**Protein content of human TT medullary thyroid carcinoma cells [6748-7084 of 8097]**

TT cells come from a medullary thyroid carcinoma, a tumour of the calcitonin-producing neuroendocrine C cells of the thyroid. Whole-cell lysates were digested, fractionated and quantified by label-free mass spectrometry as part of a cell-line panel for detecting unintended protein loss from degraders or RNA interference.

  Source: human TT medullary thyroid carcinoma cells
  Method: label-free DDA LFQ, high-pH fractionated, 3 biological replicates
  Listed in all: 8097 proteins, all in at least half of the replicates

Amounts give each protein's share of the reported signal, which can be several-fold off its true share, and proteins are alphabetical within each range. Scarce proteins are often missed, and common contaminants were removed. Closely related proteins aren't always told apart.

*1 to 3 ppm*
ABCA7 (Phospholipid-transporting ATPase ABCA7); ABCB9 (ABC-type oligopeptide transporter ABCB9); ABHD17B (Alpha/beta hydrolase domain-containing protein 17B); ACRBP (Acrosin-binding protein); ACTC1/ACTG2/ACTA2 (Actin, alpha cardiac muscle 1); ACTR3B (Actin-related protein 3B); ADAD1 (Adenosine deaminase domain-containing protein 1); ADAP1 (Arf-GAP with dual PH domain-containing protein 1); AK6 (Adenylate kinase isoenzyme 6); AKAIN1 (A-kinase anchor protein inhibitor 1); ALG10B (Dol-P-Glc:Glc(2)Man(9)GlcNAc(2)-PP-Dol alpha-1,2-glucosyltransferase); ALG12 (Dol-P-Man:Man(7)GlcNAc(2)-PP-Dol alpha-1,6-mannosyltransferase); ALG8 (Dolichyl pyrophosphate Glc1Man9GlcNAc2 alpha-1,3-glucosyltransferase); ALS2 (Alsin); ANGPTL2 (Angiopoietin-related protein 2); AP4S1 (AP-4 complex subunit sigma-1); APAF1 (Apoptotic protease-activating factor 1); APBA2 (Amyloid-beta A4 precursor protein-binding family A member 2); APH1A (Gamma-secretase subunit APH-1A); APOBEC3F (DNA dC->dU-editing enzyme APOBEC-3F); APOD (Apolipoprotein D); ARHGAP26 (Rho GTPase-activating protein 26); ARHGAP27 (Rho GTPase-activating protein 27); ARHGEF9 (Rho guanine nucleotide exchange factor 9).
ARL10 (ADP-ribosylation factor-like protein 10); ARL13B (ADP-ribosylation factor-like protein 13B); ASPHD1 (Aspartate beta-hydroxylase domain-containing protein 1); ASXL2 (Putative Polycomb group protein ASXL2); ATF6 (Cyclic AMP-dependent transcription factor ATF-6 alpha); ATG12 (Ubiquitin-like protein ATG12); ATP13A3 (Polyamine-transporting ATPase 13A3); ATP6V1G2 (V-type proton ATPase subunit G 2); ATXN1L (Ataxin-1-like); AZGP1 (Zinc-alpha-2-glycoprotein); B9D2 (B9 domain-containing protein 2); BCAS3 (BCAS3 microtubule associated cell migration factor); BCL2L2 (Bcl-2-like protein 2); BEX1/BEX2 (Protein BEX1); BMAL1 (Basic helix-loop-helix ARNT-like protein 1); BNIP3L (BCL2/adenovirus E1B 19 kDa protein-interacting protein 3-like); BPIFB1 (BPI fold-containing family B member 1); BRAP (BRCA1-associated protein); BRF1 (Transcription factor IIIB 90 kDa subunit); BUB1 (Mitotic checkpoint serine/threonine-protein kinase BUB1); C1orf174 (UPF0688 protein C1orf174); C2CD3 (C2 domain-containing protein 3); C3orf38 (Uncharacterized protein C3orf38); CACNB3 (Voltage-dependent L-type calcium channel subunit beta-3).
CCDC85C (Coiled-coil domain-containing protein 85C); CCNH (Cyclin-H); CCNL2 (Cyclin-L2); CDC42EP3 (Cdc42 effector protein 3); CDK2AP1/CDK2AP2 (Cyclin-dependent kinase 2-associated protein 1); CFAP418 (Cilia- and flagella-associated protein 418); CHD9 (Chromodomain-helicase-DNA-binding protein 9); CHML (Rab proteins geranylgeranyltransferase component A 2); CMTM3 (CKLF-like MARVEL transmembrane domain-containing protein 3); CMTR2 (Cap-specific mRNA (nucleoside-2'-O-)-methyltransferase 2); CNKSR2 (Connector enhancer of kinase suppressor of ras 2); COL9A1 (Collagen alpha-1(IX) chain); CPNE2 (Copine-2); CST6 (Cystatin-M); CUEDC2 (CUE domain-containing protein 2); CUSTOS (Protein CUSTOS); CUTC (Copper homeostasis protein cutC homolog); CYHR1 (Cysteine and histidine-rich protein 1); CYP27A1 (Sterol 26-hydroxylase, mitochondrial); DCAF6 (DDB1- and CUL4-associated factor 6); DGKZ (Diacylglycerol kinase zeta); DLL4 (Delta-like protein 4); DNAJB9 (DnaJ homolog subfamily B member 9); DNAJC12 (DnaJ homolog subfamily C member 12).
DNAJC14 (DnaJ homolog subfamily C member 14); DNAJC16 (DnaJ homolog subfamily C member 16); DNASE1L1 (Deoxyribonuclease-1-like 1); DNER (Delta and Notch-like epidermal growth factor-related receptor); DNLZ (DNL-type zinc finger protein); DOLK (Dolichol kinase); DROSHA (Ribonuclease 3); DUSP11 (RNA/RNP complex-1-interacting phosphatase); DVL3 (Segment polarity protein dishevelled homolog DVL-3); DYRK1B (Dual specificity tyrosine-phosphorylation-regulated kinase 1B); EAF1 (ELL-associated factor 1); EEIG2 (EEIG family member 2); ELP6 (Elongator complex protein 6); ENTPD3 (Ectonucleoside triphosphate diphosphohydrolase 3); EPN3 (Epsin-3); ESCO2 (N-acetyltransferase ESCO2); ETNK2 (Ethanolamine kinase 2); ETV3 (ETS translocation variant 3); ETV4/ETV1/ETV5 (ETS translocation variant 4); FA2H (Fatty acid 2-hydroxylase); FAM219B (Protein FAM219B); FANCA (Fanconi anemia group A protein); FBRS (Probable fibrosin-1); FBXW9 (F-box/WD repeat-containing protein 9).
FCF1 (rRNA-processing protein FCF1 homolog); FEM1B (Protein fem-1 homolog B); FER (Tyrosine-protein kinase Fer); FKTN (Ribitol-5-phosphate transferase FKTN); FNIP1 (Folliculin-interacting protein 1); FTSJ1 (tRNA (cytidine(32)/guanosine(34)-2'-O)-methyltransferase); GABRB3 (Gamma-aminobutyric acid receptor subunit beta-3); GALNT6 (Polypeptide N-acetylgalactosaminyltransferase 6); GATAD1 (GATA zinc finger domain-containing protein 1); GCNT2 (N-acetyllactosaminide beta-1,6-N-acetylglucosaminyl-transferase); GINS3 (DNA replication complex GINS protein PSF3); GORASP1 (Golgi reassembly-stacking protein 1); GPC2 (Glypican-2); GPN3 (GPN-loop GTPase 3); GPSM1 (G-protein-signaling modulator 1); GTF3C6 (General transcription factor 3C polypeptide 6); H1-6 (Histone H1t); HAUS4 (HAUS augmin-like complex subunit 4); HEXIM2 (Protein HEXIM2); HMCN2 (Hemicentin-2); HPS5 (BLOC-2 complex member HPS5); ICE1 (Little elongation complex subunit 1); IFT22 (Intraflagellar transport protein 22 homolog); IFT81 (Intraflagellar transport protein 81 homolog).
IGFBP4 (Insulin-like growth factor-binding protein 4); IL1RAPL1 (Interleukin-1 receptor accessory protein-like 1); ING1 (Inhibitor of growth protein 1); INO80C (INO80 complex subunit C); ITPR1 (Inositol 1,4,5-trisphosphate-gated calcium channel ITPR1); JADE1 (Protein Jade-1); JAG2 (Protein jagged-2); KBTBD6 (Kelch repeat and BTB domain-containing protein 6); KDM3A (Lysine-specific demethylase 3A); KDM5B (Lysine-specific demethylase 5B); KIAA0513 (Uncharacterized protein KIAA0513); KIF1B (Kinesin-like protein KIF1B); KLF16 (Krueppel-like factor 16); KLHL13 (Kelch-like protein 13); KLHL15 (Kelch-like protein 15); KYAT1 (Kynurenine--oxoglutarate transaminase 1); LAMP3 (Lysosome-associated membrane glycoprotein 3); LARP1B (La-related protein 1B); LINGO1 (Leucine-rich repeat and immunoglobulin-like domain-containing nogo receptor-interacting protein 1); LIPE (Hormone-sensitive lipase); LIPT2 (Octanoyl-[acyl-carrier-protein]:protein N-octanoyltransferase LIPT2, mitochondrial); LMBR1 (Limb region 1 protein homolog); LRP10 (Low-density lipoprotein receptor-related protein 10); LRRC45 (Leucine-rich repeat-containing protein 45).
LRRC7 (Leucine-rich repeat-containing protein 7); LRRC8A (Volume-regulated anion channel subunit LRRC8A); LRRC8D (Volume-regulated anion channel subunit LRRC8D); LRRN4 (Leucine-rich repeat neuronal protein 4); LZTR1 (Leucine-zipper-like transcriptional regulator 1); MAP2K5 (Dual specificity mitogen-activated protein kinase kinase 5); MBIP (MAP3K12-binding inhibitory protein 1); MCC (Colorectal mutant cancer protein); MCTP1 (Multiple C2 and transmembrane domain-containing protein 1); MCTP2 (Multiple C2 and transmembrane domain-containing protein 2); MED11 (Mediator of RNA polymerase II transcription subunit 11); MED13 (Mediator of RNA polymerase II transcription subunit 13); MED25 (Mediator of RNA polymerase II transcription subunit 25); MED26 (Mediator of RNA polymerase II transcription subunit 26); METAP1D (Methionine aminopeptidase 1D, mitochondrial); METTL21A (Protein N-lysine methyltransferase METTL21A); METTL2A (tRNA N(3)-cytidine methyltransferase METTL2A); MEX3A (RNA-binding protein MEX3A); MIER1 (Mesoderm induction early response protein 1); MITD1 (MIT domain-containing protein 1); MKS1 (Tectonic-like complex member MKS1); MLLT10 (Protein AF-10); MPLKIP (M-phase-specific PLK1-interacting protein); MRPS18C (Small ribosomal subunit protein bS18m).
MSL2 (E3 ubiquitin-protein ligase MSL2); MST1R (Macrophage-stimulating protein receptor); MT-CYB (Cytochrome b); MTMR14 (Phosphatidylinositol-3,5-bisphosphate 3-phosphatase MTMR14); MTRF1 (Peptide chain release factor 1, mitochondrial); NAB1 (NGFI-A-binding protein 1); NAGPA (N-acetylglucosamine-1-phosphodiester alpha-N-acetylglucosaminidase); NETO2 (Neuropilin and tolloid-like protein 2); NEU3 (Sialidase-3); NPTXR (Neuronal pentraxin receptor); NUDT11/NUDT10 (Diphosphoinositol polyphosphate phosphohydrolase 3-beta); NXT1 (NTF2-related export protein 1); NXT2 (NTF2-related export protein 2); OLFM1 (Noelin); OTOP3 (Proton channel OTOP3); OTULINL (Inactive ubiquitin thioesterase OTULINL); P2RX4 (P2X purinoceptor 4); PAGR1 (PAXIP1-associated glutamate-rich protein 1); PCDHGA10 (Protocadherin gamma-A10); PCGF6 (Polycomb group RING finger protein 6); PCLO (Protein piccolo); PDK2 ([Pyruvate dehydrogenase (acetyl-transferring)] kinase isozyme 2, mitochondrial); PENK (Proenkephalin-A); PEX2 (Peroxisome biogenesis factor 2).
PEX26 (Peroxisome assembly protein 26); PGGT1B (Geranylgeranyl transferase type-1 subunit beta); PGK2 (Phosphoglycerate kinase 2); PGM5 (Phosphoglucomutase-like protein 5); PHLDA3 (Pleckstrin homology-like domain family A member 3); PIGM (GPI alpha-1,4-mannosyltransferase I, catalytic subunit); PIK3CA (Phosphatidylinositol 4,5-bisphosphate 3-kinase catalytic subunit alpha isoform); PLA2G12A (Group XIIA secretory phospholipase A2); PLD1 (Phospholipase D1); PLD2 (Phospholipase D2); POLI (DNA polymerase iota); POLR2F (DNA-directed RNA polymerases I, II, and III subunit RPABC2); POP5 (Ribonuclease P/MRP protein subunit POP5); PPP1R16A (Protein phosphatase 1 regulatory subunit 16A); PPP1R1A (Protein phosphatase 1 regulatory subunit 1A); PPP1R3E (Protein phosphatase 1 regulatory subunit 3E); PPP3CC (Serine/threonine-protein phosphatase 2B catalytic subunit gamma isoform); PROX2 (Prospero homeobox protein 2); PRR14 (Proline-rich protein 14); PRR15L (Proline-rich protein 15-like protein); PTAR1 (Protein prenyltransferase alpha subunit repeat-containing protein 1); PTPN3 (Tyrosine-protein phosphatase non-receptor type 3); PXYLP1 (2-phosphoxylose phosphatase 1); RAB37 (Ras-related protein Rab-37).
RASAL2 (Ras GTPase-activating protein nGAP); RASSF4 (Ras association domain-containing protein 4); RBFA (Putative ribosome-binding factor A, mitochondrial); RC3H2 (Roquin-2); RCOR2 (REST corepressor 2); REL (Proto-oncogene c-Rel); RENBP (N-acylglucosamine 2-epimerase); REX1BD (Required for excision 1-B domain-containing protein); RFX3 (Transcription factor RFX3); RGS20 (Regulator of G-protein signaling 20); RHBDF2 (Inactive rhomboid protein 2); RIMS1 (Regulating synaptic membrane exocytosis protein 1); RNF10 (E3 ubiquitin-protein ligase RNF10); RNF123 (E3 ubiquitin-protein ligase RNF123); RNF170 (E3 ubiquitin-protein ligase RNF170); RNF5 (E3 ubiquitin-protein ligase RNF5); RNF7 (RING-box protein 2); RNLS (Renalase); RP9 (Retinitis pigmentosa 9 protein); RPS6KA5 (Ribosomal protein S6 kinase alpha-5); S100A16 (Protein S100-A16); SARDH (Sarcosine dehydrogenase, mitochondrial); SCAP (Sterol regulatory element-binding protein cleavage-activating protein); SDC2 (Syndecan-2).
SEPSECS (O-phosphoseryl-tRNA(Sec) selenium transferase); SESN1 (Sestrin-1); SESN3 (Sestrin-3); SGO2 (Shugoshin 2); SGPP2 (Sphingosine-1-phosphate phosphatase 2); SHFL (Shiftless antiviral inhibitor of ribosomal frameshifting protein); SLAIN1 (SLAIN motif-containing protein 1); SLC16A7 (Monocarboxylate transporter 2); SLC18B1 (MFS-type transporter SLC18B1); SLC25A16 (Solute carrier family 25 member 16); SLC26A11 (Sodium-independent sulfate anion transporter); SLC29A2 (Equilibrative nucleoside transporter 2); SLC35B1 (Solute carrier family 35 member B1); SLC8A1 (Sodium/calcium exchanger 1); SMG6 (Telomerase-binding protein EST1A); SMIM26 (Small integral membrane protein 26); SNRK (SNF-related serine/threonine-protein kinase); SNX8 (Sorting nexin-8); SPATA2L (Spermatogenesis-associated protein 2-like protein); SPG11 (Spatacsin); SPOUT1 (28S rRNA (uridine-N(3))-methyltransferase); SRGAP1 (SLIT-ROBO Rho GTPase-activating protein 1); STARD3 (StAR-related lipid transfer protein 3); STC1 (Stanniocalcin-1).
STK16 (Serine/threonine-protein kinase 16); STXBP5L (Syntaxin-binding protein 5-like); SUMF1 (Formylglycine-generating enzyme); SUPT20H (Transcription factor SPT20 homolog); SURF2 (Surfeit locus protein 2); SUV39H2 (Histone-lysine N-methyltransferase SUV39H2); SYCE1 (Synaptonemal complex central element protein 1); TADA3 (Transcriptional adapter 3); TAF5L (TAF5-like RNA polymerase II p300/CBP-associated factor-associated factor 65 kDa subunit 5L); TASP1 (Threonine aspartase 1); TBC1D25 (TBC1 domain family member 25); TCEAL1 (Transcription elongation factor A protein-like 1); TDP1 (Tyrosyl-DNA phosphodiesterase 1); TDRD7 (Tudor domain-containing protein 7); TECPR1 (Tectonin beta-propeller repeat-containing protein 1); TENT5A (Terminal nucleotidyltransferase 5A); TERF1 (Telomeric repeat-binding factor 1); TET1 (Methylcytosine dioxygenase TET1); THAP11 (THAP domain-containing protein 11); THEM4 (Acyl-coenzyme A thioesterase THEM4); TIMM17A (Mitochondrial import inner membrane translocase subunit Tim17-A); TIMM8A (Mitochondrial import inner membrane translocase subunit Tim8 A); TLCD4 (TLC domain-containing protein 4); TMBIM1 (Protein lifeguard 3).
TMCO6 (Transmembrane and coiled-coil domain-containing protein 6); TMEM141 (Transmembrane protein 141); TMEM164 (Transmembrane protein 164); TMEM185B (Transmembrane protein 185B); TMEM222 (Transmembrane protein 222); TMEM260 (Protein O-mannosyl-transferase TMEM260); TMEM53 (Transmembrane protein 53); TNFAIP2 (Tumor necrosis factor alpha-induced protein 2); TOR2A (Torsin-2A); TRAF2 (TNF receptor-associated factor 2); TREX1 (Three-prime repair exonuclease 1); TRIM11 (E3 ubiquitin-protein ligase TRIM11); TSC22D2 (TSC22 domain family protein 2); TSEN15 (tRNA-splicing endonuclease subunit Sen15); TSPO (Translocator protein); TTPAL (Alpha-tocopherol transfer protein-like); TTYH3 (Protein tweety homolog 3); TUBA8 (Tubulin alpha-8 chain); TUBGCP5 (Gamma-tubulin complex component 5); TUFT1 (Tuftelin); TXNIP (Thioredoxin-interacting protein); TXNL4B (Thioredoxin-like protein 4B); TYSND1 (Peroxisomal leader peptide-processing protease); TYW5 (tRNA wybutosine-synthesizing protein 5).
UBL3 (Ubiquitin-like protein 3); UBTD1 (Ubiquitin domain-containing protein 1); UBXN8 (UBX domain-containing protein 8); UPF3A (Regulator of nonsense transcripts 3A); UQCC6 (Ubiquinol-cytochrome c reductase complex assembly factor 6); USP27X (Ubiquitin carboxyl-terminal hydrolase 27); VASN (Vasorin); VPS13D (Intermembrane lipid transfer protein VPS13D); WBP4 (WW domain-binding protein 4); WFDC2 (WAP four-disulfide core domain protein 2); WHR1 (Winged helix repair factor 1); WWP2 (NEDD4-like E3 ubiquitin-protein ligase WWP2); YJU2B (Probable splicing factor YJU2B); YOD1 (Ubiquitin thioesterase OTU1); ZFAND2B (AN1-type zinc finger protein 2B); ZFP62 (Zinc finger protein 62 homolog); ZFYVE1 (Zinc finger FYVE domain-containing protein 1); ZFYVE9 (Zinc finger FYVE domain-containing protein 9); ZKSCAN8 (Zinc finger protein with KRAB and SCAN domains 8); ZNF131 (Zinc finger protein 131); ZNF316 (Zinc finger protein 316); ZNF346 (Zinc finger protein 346); ZNF48 (Zinc finger protein 48); ZNF668 (Zinc finger protein 668).
ZNF8 (Zinc finger protein 8).